**Pyruvate dehydrogenase E1 component subunit beta, mitochondrial (Pdhb) in Rattus norvegicus**

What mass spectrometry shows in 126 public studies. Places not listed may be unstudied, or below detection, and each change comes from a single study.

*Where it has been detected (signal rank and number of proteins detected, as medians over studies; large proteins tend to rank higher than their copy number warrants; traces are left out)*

  left ventricle; rank 50 of 5400 (1 study)
  atrial cardiomyocytes; rank 66 of 4400 (1 study)
  right ventricle; rank 68 of 3200 (2 studies, 62 to 74)
  left atrium; rank 100 of 5600 (1 study)
  heart left ventricle; rank 83 of 3300 (5 studies, 69 to 87)
  right atrium; rank 110 of 5700 (1 study)
  heart ventricle; rank 70 of 2100 (1 study)
  cerebellum molecular layer; rank 110 of 5100 (1 study)
  cerebellar white matter; rank 110 of 4900 (1 study)
  cerebral cortex; rank 99 of 3900 (1 study)
  heart; rank 76 of 2100 (14 studies, middle half 60 to 92)
  kidney tubules; rank 150 of 5900 (1 study)
  medial prefrontal cortex; rank 140 of 4500 (1 study)
  lateral septum; rank 130 of 3800 (1 study)
  spinal dorsal horn; rank 89 of 1700 (1 study)
  hippocampus; rank 140 of 4000 (11 studies, middle half 100 to 160)
  frontal cortex; rank 170 of 5800 (2 studies, 160 to 180)
  glomerulus; rank 180 of 6200 (1 study)
  plantaris muscle; rank 81 of 1100 (1 study)
  spinal cord; rank 190 of 5500 (4 studies, 93 to 460)
  skeletal muscle; rank 130 of 2600 (2 studies, 91 to 170)
  visual cortex; rank 110 of 1900 (1 study)
  neocortex; rank 150 of 3300 (1 study)
  medial amygdala; rank 180 of 4500 (1 study)
  brain; rank 160 of 3200 (9 studies, middle half 130 to 260)
  kidney; rank 200 of 4000 (6 studies, 68 to 250)
  spermatocytes; rank 220 of 4300 (1 study)
  muscle; rank 130 of 1400 (1 study)
  gastrocnemius muscle; rank 70 of 400 (1 study)
  spermatids; rank 240 of 4200 (1 study)
  cochlea; rank 180 of 2000 (1 study)
  trigeminal ganglion; rank 290 of 4800 (1 study)
  nucleus accumbens; rank 330 of 5900 (2 studies, 120 to 550)
  cardiomyocytes; rank 260 of 3500 (4 studies, 58 to 340)
  oligodendrocyte precursor cells; rank 270 of 3400 (1 study)
  testis; rank 260 of 3000 (4 studies, 180 to 350)
  Sertoli cells; rank 320 of 4400 (1 study)
  prostate; rank 330 of 3900 (1 study)
  tibialis anterior muscle; rank 140 of 640 (1 study)
  bone marrow mesenchymal stromal cells; rank 520 of 7300 (1 study)
  cultured neuronal cells; rank 490 of 6300 (1 study)
  INS-1E cells; rank 500 of 6300 (2 studies, 400 to 590)
  NR8383 macrophages; rank 230 of 1300 (1 study)
  cortical neurons; rank 370 of 3300 (2 studies, 350 to 390)
  NR8383 cells; rank 400 of 3700 (2 studies, 230 to 570)
  submandibular gland; rank 450 of 4700 (1 study)
  retina; rank 180 of 690 (1 study)
  primitive heart tube; rank 580 of 7100 (1 study)
  neurointermediate lobe of pituitary; rank 650 of 7400 (2 studies, 620 to 680)
  colon; rank 360 of 1800 (1 study)
  lung; rank 610 of 5100 (3 studies, 460 to 770)
  INS-1 cells; rank 600 of 5000 (1 study)
  liver; rank 470 of 3000 (14 studies, middle half 420 to 570)
  cardiomyocyte-neuron co-culture; rank 430 of 2500 (1 study)
  liver microtissues; rank 270 of 880 (1 study)
  R28 cells; rank 600 of 4200 (1 study)
  astrocytes; rank 500 of 2200 (2 studies, 300 to 700)
  C6 cells; rank 350 of 1100 (2 studies, 200 to 500)
  INS-1 832/13 cells; rank 640 of 3200 (1 study)
  heart primordium; rank 1000 of 7200 (1 study)
  spleen; rank 620 of 2600 (1 study)
  primary hepatocytes; rank 570 of 2200 (1 study)
  cardiac fibroblasts; rank 670 of 2800 (1 study)
  thymus; rank 840 of 3800 (1 study)
  ependymal cells; rank 470 of 1100 (1 study)
  PC12 cells; rank 1000 of 3700 (2 studies, 430 to 1700)
  RCS cells; rank 1200 of 3400 (1 study)
  ovary; rank 1100 of 2400 (1 study)

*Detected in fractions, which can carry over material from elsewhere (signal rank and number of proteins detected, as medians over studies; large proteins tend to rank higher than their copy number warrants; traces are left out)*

  hippocampus, synaptosomes; rank 39 of 2100 (1 study)
  frontal cortex, synaptosomes; rank 98 of 6700 (1 study)
  prefrontal cortex, synaptosomes; rank 51 of 1800 (1 study)
  striatum, membranes; rank 84 of 2400 (1 study)
  forebrain, postsynaptic density lattice; rank 33 of 360 (1 study)
  right ventricle, mitochondria; rank 96 of 2500 (1 study)
  INS-1E cells, membranes; rank 240 of 9300 (1 study)
  heart, mitochondria; rank 73 of 790 (1 study)
  cardiomyocytes, membranes and myofilaments; rank 110 of 1500 (1 study)
  cultured neurons, membranes; rank 160 of 2300 (1 study)
  hippocampus, synaptoneurosomes; rank 250 of 3800 (1 study)
  liver, microsomes; rank 300 of 5400 (1 study)
  prefrontal cortex, non-synaptic mitochondria; rank 130 of 960 (1 study)
  kidney, mitochondria; rank 120 of 810 (1 study)
  spermatids, manchette; rank 200 of 1700 (1 study)
  prefrontal cortex, cytosol; rank 270 of 1200 (2 studies)
  PC12 cells, culture medium; rank 280 of 1200 (1 study)
  outer renal cortex, depleted of abundant proteins; rank 310 of 1500 (1 study)
  juxtamedullary renal cortex, depleted of abundant proteins; rank 340 of 1500 (1 study)
  INS-1E cells, nucleus; rank 1200 of 9300 (1 study)

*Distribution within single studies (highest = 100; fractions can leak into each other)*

  left ventricle 100, right ventricle 75, right atrium 33, left atrium 32
  heart 100, skeletal muscle 49, brain 31, kidney 26, down to spleen 3
  skeletal muscle 100, kidney 97, testis 40, lung 14
  brain 100, kidney 89, testis 53, liver 35
  angiotumoroids 100, microvascular fragment spheroids 77, tumor cell spheroids 49
  fractions of INS-1E cells: membranes 100, whole 37, nucleus 24, cytoplasm 1

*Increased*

  angiotumoroid (tumor cells plus microvascular fragments) vs tumor cell spheroid — angiotumoroids of primary rat breast tumor cells co-cultured with adipose-derived microvascular fragments in low-attachment culture vs spheroids of primary rat breast tumor cells grown in low-attachment culture — 1.7-fold (n=4)
  3 days of differentiation vs undifferentiated myoblasts — membrane-enriched fraction of rat L6 myoblast cell line differentiated into myotubes — 1.8-fold (n=3)
  7-day myotubes vs undifferentiated myoblasts — membrane-enriched fraction of rat L6 myoblast cell line differentiated into myotubes — 2.7-fold (n=3)
  ZSF1 obese HFpEF vs WKY control — liver of rats — 1.5-fold (n=5)
  Torin1 vs untreated, wild type — rat RCS chondrosarcoma cells — 1.5-fold (n=4)

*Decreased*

  Tbx18 transduction vs GFP transduction — neonatal rat ventricular myocytes in culture — 1.4-fold (n=5)
  VAMP7 knockout vs wild type — secreted proteins in the culture medium of rat PC12 cells — 7.3-fold (n=3)

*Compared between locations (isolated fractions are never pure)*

  brain vs liver — Rattus norvegicus — 2.9-fold higher (n=3)
  C6 glioma cells vs astrocytes — Rattus norvegicus — 1.5-fold higher (n=11)
  cardiac fibroblasts vs cardiomyocytes — Rattus norvegicus — 3.4-fold lower (n=3)
  cytoplasm vs total lysate — Rattus norvegicus INS-1E cells — 82-fold lower (n=3)
  membrane fraction vs total lysate — Rattus norvegicus INS-1E cells — 2.2-fold higher (n=3)
  nucleus vs total lysate — Rattus norvegicus INS-1E cells — 1.6-fold lower (n=3)
  kidney vs lung — Rattus norvegicus — 8-fold higher (n=8, technical repeats)
  kidney vs liver — Rattus norvegicus — 2.4-fold higher (n=3)
  left atrium vs left ventricle — heart tissue of rats — 2.9-fold lower (n=3)
  liver vs brain — Rattus norvegicus — 3.5-fold lower (n=8, technical repeats)
  lung vs kidney — Rattus norvegicus — 7.3-fold lower (n=4)
  skeletal muscle vs liver, both fresh frozen — Rattus norvegicus — 6.7-fold higher (n=4)
  right atrium vs right ventricle — heart tissue of rats — 2.3-fold lower (n=3)
  testis vs liver, both fresh frozen — Rattus norvegicus — 1.6-fold higher (n=4)
  testis vs kidney — Rattus norvegicus — 2.3-fold lower (n=4)